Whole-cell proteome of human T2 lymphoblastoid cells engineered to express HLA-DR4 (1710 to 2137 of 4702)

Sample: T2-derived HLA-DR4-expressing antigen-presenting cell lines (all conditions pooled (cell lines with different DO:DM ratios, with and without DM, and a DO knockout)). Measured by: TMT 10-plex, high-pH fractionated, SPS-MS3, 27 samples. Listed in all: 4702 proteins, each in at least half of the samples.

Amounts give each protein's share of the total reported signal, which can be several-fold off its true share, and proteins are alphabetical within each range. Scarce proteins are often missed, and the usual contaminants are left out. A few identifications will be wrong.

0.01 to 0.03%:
* A0A087WV05 – c-Myc-binding protein
* A0A140VJL8 – Testicular tissue protein Li 94
* A0A140VJT2 – Testicular tissue protein Li 158
* A0A140VK45 – Testicular secretory protein Li 45
* A0A140VK46 – Testis tissue sperm-binding protein Li 79P
* A0A140VKC8 – Testis tissue sperm-binding protein Li 45a
* A0A140VKE9 – Testis tissue sperm-binding protein Li 66n
* A8K335 – cDNA FLJ76254, highly similar to Homo sapiens gamma-glutamyl hydrolase (GGH), mRNA
* A8K359 – General transcription and DNA repair factor IIH helicase/translocase subunit XPB
* A8K4A8 – cDNA FLJ76156, highly similar to Homo sapiens aspartyl-tRNA synthetase 2 (DARS2), mRNA
* A8K5Q1 – cDNA FLJ77548, highly similar to Homo sapiens bin3, bicoid-interacting 3, homolog (Drosophila) (BCDIN3), mRNA
* A8K5U9 – cDNA FLJ75056, highly similar to Homo sapiens phosphatidylinositol binding clathrin assembly protein (PICALM), mRNA
* A8K646 – cDNA FLJ75699, highly similar to Homo sapiens osteoclast stimulating factor 1 (OSTF1), mRNA
* A8K6D2 – cDNA FLJ76620, highly similar to Homo sapiens C2f protein (C2F), mRNA
* A8K8K1 – cDNA FLJ76936, highly similar to Homo sapiens RNA terminal phosphate cyclase domain 1 (RTCD1), mRNA
* A8K940 – cDNA FLJ77630, highly similar to Homo sapiens BPY2 interacting protein 1, mRNA
* AAGAB – Alpha- and gamma-adaptin-binding protein p34
* ACSL3 – Acyl-CoA synthetase long-chain family member 3, isoform CRA_a
* ADD3 – Gamma-adducin
* AFTPH – Aftiphilin
* AGO2 – Protein argonaute-2
* AK4 – Adenylate kinase 4, mitochondrial
* AKAP8L – A-kinase anchor protein 8-like
* ALDH16A1 – Aldehyde dehydrogenase family 16 member A1
* ANAPC7 – Anaphase-promoting complex subunit 7
* ANKHD1 – Ankyrin repeat and KH domain-containing protein 1
* ANP32E – Acidic leucine-rich nuclear phosphoprotein 32 family member E
* ANXA1 – Annexin A1
* AP2A2 – AP-2 complex subunit alpha-2
* APMAP – Adipocyte plasma membrane-associated protein
* APOA1BP – NAD(P)H-hydrate epimerase
* APOBEC3G – DNA dC->dU-editing enzyme APOBEC-3G
* AQR – Aquarius homolog (Mouse), isoform CRA_b
* ARAF – V-raf murine sarcoma 3611 viral oncogene homolog, isoform CRA_b
* ARAP1 – Arf-GAP with Rho-GAP domain, ANK repeat and PH domain-containing protein 1
* ARF6 – ADP-ribosylation factor 6
* ARFGAP1 – ADP-ribosylation factor GTPase-activating protein 1
* ARFGAP2 – ADP-ribosylation factor GTPase-activating protein 2
* ARHGAP10 – Rho GTPase-activating protein 10
* ARMC8 – Armadillo repeat-containing protein 8
* ARPC4-TTLL3 – Actin-related protein 2/3 complex subunit 4
* ARPC5 – Actin-related protein 2/3 complex subunit 5
* ASH2L – Set1/Ash2 histone methyltransferase complex subunit ASH2
* ASL – Argininosuccinate lyase
* ATM – Serine-protein kinase ATM
* ATP2B1 – Plasma membrane calcium-transporting ATPase 1
* ATP6V1B2 – V-type proton ATPase subunit B, brain isoform
* ATP6V1C1 – V-type proton ATPase subunit C 1
* ATP6V1E1 – ATPase, H+ transporting, lysosomal 31kDa, V1 subunit E isoform 1
* ATP6V1F – V-type proton ATPase subunit F
* ATRX – Alpha thalassemia/mental retardation syndrome X-linked
* AURKB – Aurora kinase B
* B2R713 – tRNA (guanine(27)-N(2))-dimethyltransferase
* B2R769 – cDNA, FLJ93308, highly similar to Homo sapiens leukocyte-derived arginine aminopeptidase (LRAP), mRNA
* B2R823 – cDNA, FLJ93703, highly similar to Homo sapiens putatative 28 kDa protein (LOC56902), mRNA
* B2R841 – Serine/threonine-protein kinase PLK
* B2RB47 – cDNA, FLJ95309, highly similar to Homo sapiens adenosine monophosphate deaminase 2 (isoform L)(AMPD2), mRNA
* B2RDH6 – cDNA, FLJ96613, highly similar to Homo sapiens vacuolar protein sorting 33A (yeast) (VPS33A), mRNA
* B2RDZ9 – Exosome component 7
* B3KRJ9 – cDNA FLJ34439 fis, clone HLUNG2001146, highly similar to Splicing factor, arginine/serine-rich 12
* B4DKM0 – cDNA FLJ51883, highly similar to Mitochondrial 39S ribosomal protein L3
* B4DLK7 – cDNA FLJ54722, highly similar to Sulfatase-modifying factor 2
* B4DLV2 – cDNA FLJ50986, highly similar to DNA topoisomerase 2-beta (EC 5.99.1.3)
* B4DPG9 – cDNA FLJ59630, highly similar to Growth hormone-inducible transmembrane protein
* B4DUT2 – Protein KRI1 homolog
* B4DX69 – cDNA FLJ55158, highly similar to Thioredoxin, mitochondrial
* B4DXL5 – Replication termination factor 2
* B4DYZ7 – cDNA FLJ54316, highly similar to DNA polymerase subunit delta 3
* B4E1J8 – cDNA FLJ56285, highly similar to ADP-ribosylation factor-like protein 8B
* B7Z5W1 – cDNA FLJ54854, highly similar to Junctional adhesion molecule A
* B7Z6Q5 – Beta-galactosidase
* B7Z8Q2 – cDNA FLJ55606, highly similar to Alpha-2-HS-glycoprotein
* BAIAP2L1 – BAR/IMD domain-containing adapter protein 2-like 1
* BCAS2 – Pre-mRNA-splicing factor SPF27
* BCR – Breakpoint cluster region protein
* BLVRB – Flavin reductase (NADPH)
* BOLA2 – BolA-like protein 2
* BRK1 – Protein BRICK1
* BST2 – Bone marrow stromal antigen 2
* BTK – Tyrosine-protein kinase BTK
* C19orf53 – Leydig cell tumor 10 kDa protein homolog
* C1QBP – Complement component 1 Q subcomponent-binding protein, mitochondrial
* CAMK2D – Calcium/calmodulin-dependent protein kinase type II subunit delta
* CAPZA2 – Capping protein (Actin filament) muscle Z-line, alpha 2
* CBFB – Core-binding factor subunit beta
* CDC40 – Pre-mRNA-processing factor 17
* CDC45 – Cell division control protein 45 homolog
* CDK9 – Cyclin-dependent kinase 9 (CDC2-related kinase), isoform CRA_a
* CERT1 – Ceramide transfer protein
* CFDP1 – Craniofacial development protein 1
* CHCHD3 – MICOS complex subunit
* CHD2 – Chromodomain-helicase-DNA-binding protein 2
* CHMP2A – Charged multivesicular body protein 2a
* CHUK – Inhibitor of nuclear factor kappa-B kinase subunit alpha
* CIAPIN1 – Anamorsin
* CLINT1 – Clathrin interactor 1
* CMSS1 – Protein CMSS1
* CNNM3 – Metal transporter CNNM3
* CNP – 2',3'-cyclic-nucleotide 3'-phosphodiesterase
* COG7 – Component of oligomeric golgi complex 7 isoform 1
* COPE – Coatomer protein complex, subunit epsilon, isoform CRA_g
* COPS3 – COP9 signalosome complex subunit 3
* COX7C – Cytochrome c oxidase subunit 7C, mitochondrial
* CPNE3 – Copine III, isoform CRA_a
* CPSF2 – Cleavage and polyadenylation specific factor 2, 100kDa, isoform CRA_a
* CPSF4 – Cleavage and polyadenylation specificity factor subunit 4
* CSNK2A2 – Casein kinase II subunit alpha'
* CSNK2B – Casein kinase II subunit beta
* CSTF2T – Cleavage stimulation factor subunit 2 tau variant
* CTBP1 – C-terminal-binding protein 1
* CTCF – Transcriptional repressor CTCF
* CTDP1 – RNA polymerase II subunit A C-terminal domain phosphatase
* CYB5B – Cytochrome b5 type B
* CYP51A1 – Lanosterol 14-alpha demethylase
* DBP2 – DBP2 protein
* DBT – Lipoamide acyltransferase component of branched-chain alpha-keto acid dehydrogenase complex, mitochondrial
* DCAF1 – DDB1- and CUL4-associated factor 1
* DCAF7 – DDB1- and CUL4-associated factor 7
* DDB2 – DNA damage-binding protein 2
* DDX50 – ATP-dependent RNA helicase DDX50
* DDX52 – Probable ATP-dependent RNA helicase DDX52
* DENND4A – C-myc promoter-binding protein
* DERA – Deoxyribose-phosphate aldolase
* DHCR7 – 7-dehydrocholesterol reductase isoform 1
* DHFR – Dihydrofolate reductase, isoform CRA_a
* DHPS – Deoxyhypusine synthase, isoform CRA_b
* DHX29 – ATP-dependent RNA helicase DHX29
* DHX36 – ATP-dependent DNA/RNA helicase DHX36
* DHX8 – ATP-dependent RNA helicase DHX8
* DIABLO – Diablo-like protein isoform 1
* DIDO1 – Death-inducer obliterator 1
* DKFZp686C1054 – THUMP domain-containing protein 1
* DNAJC19 – Mitochondrial import inner membrane translocase subunit TIM14
* DNCL1 – DNCL1 protein
* DNPEP – Putative uncharacterized protein DNPEP
* DPM1 – Dolichol-phosphate mannosyltransferase subunit 1
* DPP7 – Dipeptidyl peptidase 2
* DPP9 – Dipeptidyl peptidase 9
* DST – Dystonin
* EBNA1BP2 – EBNA1 binding protein 2, isoform CRA_d
* EDC3 – Enhancer of mRNA-decapping protein 3
* EED – Polycomb protein EED
* EFL1 – Elongation factor-like GTPase 1
* EHD4 – EH-domain containing 4, isoform CRA_a
* EIF1 – Eukaryotic translation initiation factor 1
* EIF4E – Eukaryotic translation initiation factor 4E
* ELMO2 – Engulfment and cell motility protein 2
* ELOB – Elongin-B
* EMD – Emerin
* ENOPH1 – Enolase-phosphatase E1
* ERGIC1 – Endoplasmic reticulum-Golgi intermediate compartment protein 1
* ETV6 – Transcription factor ETV6
* FAM162A – Protein FAM162A
* FAM98A – Protein FAM98A
* FANCD2 – Fanconi anemia group D2 protein
* FIS1 – Mitochondrial fission 1 protein
* FUS – RNA-binding protein FUS
* GABPB1 – GA-binding protein subunit beta-1
* GALE – UDP-glucose 4-epimerase
* GBP2 – Guanylate-binding protein 2
* GET3 – ATPase GET3
* GGA2 – ADP-ribosylation factor-binding protein GGA2
* GID8 – Glucose-induced degradation protein 8 homolog
* GIT2 – ARF GTPase-activating protein GIT2
* GLRX5 – Glutaredoxin-related protein 5, mitochondrial
* GMEB2 – Glucocorticoid modulatory element-binding protein 2
* GMFG – Glia maturation factor gamma
* GOSR1 – Golgi SNAP receptor complex member 1
* GPATCH8 – G patch domain-containing protein 8
* GPS1 – COP9 signalosome complex subunit 1
* GTF2E1 – General transcription factor IIE subunit 1
* GTF2E2 – Transcription initiation factor IIE subunit beta
* GTF2F1 – General transcription factor IIF subunit 1
* GTF3C4 – General transcription factor 3C polypeptide 4
* GTPBP10 – GTP-binding protein 10
* GTSF1 – Family with sequence similarity 112, member B, isoform CRA_b
* GYS1 – Glycogen [starch] synthase, muscle
* hCG_2001986 – HCG2001986, isoform CRA_a
* hCG_23373 – ADP-ribosylation factor-like 2
* HEL-S-299 – Abhydrolase domain containing 14B, isoform CRA_a
* HEL-S-36 – Epididymis secretory protein Li 36
* HEL-S-44 – Superoxide dismutase
* HEL-S-91n – Epididymis secretory sperm binding protein Li 91n
* HEL162 – Epididymis luminal protein 162
* HGS – Hepatocyte growth factor-regulated tyrosine kinase substrate isoform 1
* HMGB3 – High mobility group protein B3
* HMMR – Hyaluronan mediated motility receptor
* HPCAL1 – Hippocalcin-like protein 1
* HSD17B10 – Hydroxysteroid dehydrogenase 10 isoform 1
* HSPA14 – Heat shock 70 kDa protein 14
* IDI1 – Isopentenyl-diphosphate Delta-isomerase 1
* IFI30 – Interferon, gamma-inducible protein 30, isoform CRA_b
* IFI35 – Interferon-induced 35 kDa protein
* IKBKG – NF-kappa-B essential modulator
* INCENP – Inner centromere protein
* INIP – SOSS complex subunit C
* INPP5B – Type II inositol 1,4,5-trisphosphate 5-phosphatase
* INSR – Insulin receptor
* INTS13 – Integrator complex subunit 13
* IRF2 – Interferon regulatory factor 2
* ISOC1 – Isochorismatase domain-containing protein 1
* JTV1 – JTV1 gene, isoform CRA_a
* KDM2B – Lysine-specific demethylase 2B
* KLC2 – Kinesin light chain 2
* KPNA4 – Importin subunit alpha-3
* KSR1 – Kinase suppressor of Ras 1
* KYNU – Kynureninase
* LARS2 – Leucine--tRNA ligase, mitochondrial
* LAS1L – Ribosomal biogenesis protein LAS1L
* LEO1 – RNA polymerase-associated protein LEO1
* LIN28B – Protein lin-28 homolog B
* LPCAT4 – Lysophospholipid acyltransferase LPCAT4
* LSM14A – Protein LSM14 homolog A
* MAD1L1 – Mitotic spindle assembly checkpoint protein MAD1
* MAP2K1 – Dual specificity mitogen-activated protein kinase kinase 1
* MARCKSL1 – MARCKS-related protein
* MCCC1 – Methylcrotonoyl-CoA carboxylase subunit alpha, mitochondrial
* MCM3AP – Germinal-center associated nuclear protein
* ME1 – NADP-dependent malic enzyme
* MECR – Enoyl-[acyl-carrier-protein] reductase, mitochondrial
* METAP1 – Methionine aminopeptidase 1
* MFN2 – Mitofusin-2
* MIF – Macrophage migration inhibitory factor
* MIX23 – Protein MIX23
* MLKL – Mixed lineage kinase domain-like protein
* MMTAG2 – Multiple myeloma tumor-associated protein 2
* MOGS – Mannosyl-oligosaccharide glucosidase
* MPHOSPH10 – U3 small nucleolar ribonucleoprotein protein MPP10
* MRPL11 – Large ribosomal subunit protein uL11m
* MRPL19 – Large ribosomal subunit protein bL19m
* MRPL24 – Large ribosomal subunit protein uL24m
* MRPL27 – Large ribosomal subunit protein bL27m
* MRPL30 – Large ribosomal subunit protein uL30m
* MRPL38 – Large ribosomal subunit protein mL38
* MRPL47 – Large ribosomal subunit protein uL29m
* MRPL48 – Large ribosomal subunit protein mL48
* MTHFS – 5-formyltetrahydrofolate cyclo-ligase
* MTOR – Serine/threonine-protein kinase mTOR
* MYDGF – Myeloid-derived growth factor
* MYG1 – MYG1 exonuclease
* NAGK – N-acetyl-D-glucosamine kinase
* NANS – N-acetylneuraminate-9-phosphate synthase
* NAXD – ATP-dependent (S)-NAD(P)H-hydrate dehydratase
* NBAS – NBAS subunit of NRZ tethering complex
* NCF2 – Neutrophil cytosolic factor 2 (65kDa, chronic granulomatous disease, autosomal 2), isoform CRA_a
* NCF4 – Neutrophil cytosol factor 4
* NDUFA5 – NADH dehydrogenase (Ubiquinone) 1 alpha subcomplex, 5, 13kDa, isoform CRA_b
* NDUFAF2 – NADH dehydrogenase [ubiquinone] 1 alpha subcomplex assembly factor 2
* NDUFS8 – NADH dehydrogenase [ubiquinone] iron-sulfur protein 8, mitochondrial
* NFATC2 – Nuclear factor of activated T-cells, cytoplasmic 2
* NIPSNAP1 – Protein NipSnap homolog 1
* NIPSNAP2 – Protein NipSnap homolog 2
* NMD3 – 60S ribosomal export protein NMD3
* NOP9 – Nucleolar protein 9
* NRCAM – Neuronal cell adhesion molecule
* NSMCE3 – Non-structural maintenance of chromosomes element 3 homolog
* NT5C3A – Cytosolic 5'-nucleotidase 3A
* NUP188 – Nucleoporin NUP188
* NUTF2 – Nuclear transport factor 2
* NXF1 – Nuclear RNA export factor 1
* NXF3 – Nuclear RNA export factor 3
* OGA – Protein O-GlcNAcase
* OGFR – Opioid growth factor receptor
* OS9 – Protein OS-9
* OSBPL3 – Oxysterol-binding protein-related protein 3
* PAF1 – RNA polymerase II-associated factor 1 homolog
* PAFAH1B1 – Platelet-activating factor acetylhydrolase IB subunit beta
* PAK1IP1 – PAK1 interacting protein 1 isoform 1
* PALM2AKAP2 – PALM2-AKAP2 fusion protein
* PANK2 – Pantothenate kinase 2, mitochondrial
* PARP4 – Protein mono-ADP-ribosyltransferase PARP4
* PDCD10 – Programmed cell death protein 10
* PEA15 – Phosphoprotein enriched in astrocytes 15, isoform CRA_a
* PEG10 – Retrotransposon-derived protein PEG10
* PFN2 – Profilin
* PGAM5 – Serine/threonine-protein phosphatase PGAM5, mitochondrial
* PGM3 – Phosphoacetylglucosamine mutase
* PHF14 – PHD finger protein 14
* PHF3 – PHD finger protein 3
* PHF5A – PHD finger protein 5A, isoform CRA_a
* PHIP – PH-interacting protein
* PHP14 – PHP14 protein
* PLCG1 – Phosphoinositide phospholipase C
* PLS3 – Plastin-3
* PNKP – Bifunctional polynucleotide phosphatase/kinase
* POLE – DNA polymerase epsilon catalytic subunit A
* POLR1C – DNA-directed RNA polymerases I and III subunit RPAC1
* PPIL1 – Peptidyl-prolyl cis-trans isomerase-like 1
* PPIP5K2 – Inositol hexakisphosphate and diphosphoinositol-pentakisphosphate kinase 2
* PPP1R10 – FB19 protein
* PPP1R2 – Protein phosphatase inhibitor 2
* PPP1R8 – Nuclear inhibitor of protein phosphatase 1
* PPP2R5D – Protein phosphatase 2, regulatory subunit B (B56), delta isoform, isoform CRA_d
* PRCC – Proline-rich protein PRCC
* PREB – Guanine nucleotide-exchange factor SEC12
* PRKAR2A – Protein kinase cAMP-dependent regulatory type II alpha isoform 2
* PSMD14 – 26S proteasome non-ATPase regulatory subunit 14
* PSME3IP1 – PSME3-interacting protein
* PSMG2 – Proteasome assembly chaperone 2
* PTER – N-acetyltaurine hydrolase
* PTPA – Serine/threonine-protein phosphatase 2A activator
* PYM1 – Partner of Y14 and mago
* Q53FE5 – NECAP PHear domain-containing protein
* Q6LC01 – MRNA encoding beta-tubulin. (from clone D-beta-1)
* Q8N2L6 – cDNA FLJ90138 fis, clone HEMBB1000905, weakly similar to TRANSCRIPTIONAL REPRESSOR RCO-1
* Q96DP0 – cDNA FLJ31479 fis, clone NT2NE2001634, moderately similar to NADH-UBIQUINONE OXIDOREDUCTASE 9 KD SUBUNIT (EC 1.6.5.3)
* RAB27A – Ras-related protein Rab-27A
* RASA4 – RAS p21 protein activator 4
* RBM27 – RNA-binding protein 27
* RBM3 – RNA binding motif (RNP1, RRM) protein 3, isoform CRA_c
* RBM5 – RNA-binding protein 5
* RCL1 – RNA 3'-terminal phosphate cyclase-like protein
* RCSD1 – CapZ-interacting protein
* RDH11 – Retinol dehydrogenase 11
* REXO4 – RNA exonuclease 4
* RFC2 – Replication factor C 2 isoform 1
* RFC3 – Replication factor C (Activator 1) 3, 38kDa, isoform CRA_a
* RNASEH2B – Ribonuclease H2 subunit B
* RNASET2 – Ribonuclease T2
* RNF2 – E3 ubiquitin-protein ligase RING2
* RNPEP – Aminopeptidase B
* ROCK1 – Rho-associated protein kinase
* RPL22 – Large ribosomal subunit protein eL22
* RPL26L1 – Ribosomal protein uL24-like
* RPL35 – Large ribosomal subunit protein uL29
* RPS15 – 40S ribosomal protein S15
* RPS21 – RPS21 protein
* RPS6KA3 – Ribosomal protein S6 kinase alpha-3
* RRP8 – Ribosomal RNA-processing protein 8
* RUNX3 – Runt-related transcription factor 3, isoform CRA_b
* RWDD1 – RWD domain-containing protein 1
* SCAF11 – Protein SCAF11
* SCRN1 – Secernin 1
* SCYL1 – N-terminal kinase-like protein
* SDAD1 – Protein SDA1 homolog
* SEC16A – Protein transport protein Sec16A
* SEC23A – Protein transport protein Sec23A
* SEPSECS – O-phosphoseryl-tRNA(Sec) selenium transferase
* SFRS2 – Splicing factor, arginine/serine-rich 2, isoform CRA_a
* SH3GLB1 – Endophilin-B1
* SH3GLB2 – Endophilin-B2
* SLC12A6 – Solute carrier family 12 (Potassium/chloride transporters), member 6, isoform CRA_d
* SLC16A3 – Solute carrier family 16 (Monocarboxylic acid transporters), member 3, isoform CRA_a
* SLC4A1AP – Kanadaptin
* SMARCB1 – SWI/SNF-related matrix-associated actin-dependent regulator of chromatin subfamily B member 1
* SMARCE1 – SWI/SNF related, matrix associated, actin dependent regulator of chromatin, subfamily e, member 1, isoform CRA_a
* SMNDC1 – Survival of motor neuron-related-splicing factor 30
* SMS – Spermine synthase
* SNF8 – Vacuolar-sorting protein SNF8
* SNRPA1 – U2 small nuclear ribonucleoprotein A'
* SNRPB2 – U2 small nuclear ribonucleoprotein B''
* SNX29 – Sorting nexin-29
* SOAT1 – Sterol O-acyltransferase 1
* SOD2 – Superoxide dismutase
* SORL1 – Sortilin-related receptor, L(DLR class) A repeats-containing, isoform CRA_b
* SP1 – Transcription factor Sp1
* SPCS2 – Signal peptidase complex subunit 2
* SPG20 – Spastic paraplegia 20 isoform 1
* SPRYD4 – SPRY domain-containing protein 4
* SPTLC2 – Serine palmitoyltransferase, long chain base subunit 2, isoform CRA_a
* SRA1 – Steroid receptor RNA activator 1, isoform CRA_a
* SREK1 – Splicing regulatory glutamine/lysine-rich protein 1
* SRM – Spermidine synthase
* SRSF7 – Serine/arginine-rich splicing factor 7
* STIM1 – STIM1L
* STK26 – Serine/threonine-protein kinase 26
* STXBP3 – Syntaxin-binding protein 3
* SUMO3 – Small ubiquitin-related modifier 3
* SUZ12 – Polycomb protein SUZ12
* SWAP70 – Switch-associated protein 70
* SYNE3 – Nesprin-3
* TACC1 – Transforming acidic coiled-coil-containing protein 1
* TAF4 – Transcription initiation factor TFIID subunit 4
* TANK – TANK protein
* TBC1D10B – TBC1 domain family member 10B
* TBC1D18 – TBC1 domain family, member 18
* TBC1D4 – TBC1 domain family member 4
* TBC1D5 – TBC1 domain family, member 5
* TBCB – Tubulin-folding cofactor B
* TBK1 – Serine/threonine-protein kinase TBK1
* TDP1 – Tyrosyl-DNA phosphodiesterase 1, isoform CRA_a
* TFIP11 – Tuftelin-interacting protein 11
* THOC1 – THO complex subunit 1
* THUMPD3 – tRNA (guanine(6)-N(2))-methyltransferase THUMP3
* TLN2 – Talin-2
* TMA16 – Translation machinery-associated protein 16
* TMEM214 – Transmembrane protein 214
* TMSB10 – Thymosin, beta 10, isoform CRA_a
* TNFRSF8 – Tumor necrosis factor receptor superfamily member 8
* TNRC6B – Trinucleotide repeat-containing gene 6B protein
* TRAFD1 – TRAF-type zinc finger domain-containing protein 1
* TRIM21 – E3 ubiquitin-protein ligase TRIM21
* TRIM25 – E3 ubiquitin/ISG15 ligase TRIM25
* TRIP10 – Cdc42-interacting protein 4
* TRIR – Telomerase RNA component interacting RNase
* TRMT61A – tRNA (adenine(58)-N(1))-methyltransferase catalytic subunit TRMT61A
* TRRAP – Transformation/transcription domain-associated protein
* TTI2 – TELO2-interacting protein 2
* TXNDC12 – Thioredoxin domain-containing protein 12
* UBA5 – Ubiquitin-like modifier-activating enzyme 5
* UBE2Z – Ubiquitin-conjugating enzyme E2 Z
* UBE4B – Ubiquitin conjugation factor E4 B
* UBR2 – E3 ubiquitin-protein ligase UBR2
* UBXN7 – UBX domain-containing protein 7
* UFD1L – Ubiquitin fusion degradation 1 like (Yeast), isoform CRA_b
* UQCRFS1 – Cytochrome b-c1 complex subunit Rieske, mitochondrial
* USP15 – Ubiquitin carboxyl-terminal hydrolase 15
* USP36 – Ubiquitin specific peptidase 36, isoform CRA_b
* USP4 – Ubiquitin specific peptidase 4 (Proto-oncogene), isoform CRA_d
* USP47 – Ubiquitin carboxyl-terminal hydrolase 47
* UTP15 – U3 small nucleolar RNA-associated protein 15 homolog
* UTP18 – U3 small nucleolar RNA-associated protein 18 homolog
* VAMP8 – Vesicle-associated membrane protein 8
* VDAC3 – Non-selective voltage-gated ion channel VDAC3
* VIRMA – Protein virilizer homolog
* VPS16 – Vacuolar protein sorting-associated protein 16 homolog
* VTA1 – Vacuolar protein sorting-associated protein VTA1 homolog
* WDR26 – WD repeat-containing protein 26
* WDR33 – pre-mRNA 3' end processing protein WDR33
* XAB2 – Pre-mRNA-splicing factor SYF1
* YBX3 – Y-box-binding protein 3
* YKT6 – Synaptobrevin homolog YKT6
* ZC3H7B – Zinc finger CCCH domain-containing protein 7B
* ZMPSTE24 – CAAX prenyl protease 1 homolog
* ZMYND8 – MYND-type zinc finger-containing chromatin reader ZMYND8
* ZNF217 – Zinc finger protein 217, isoform CRA_b
* ZNF326 – DBIRD complex subunit ZNF326
* ZNRD2 – Protein ZNRD2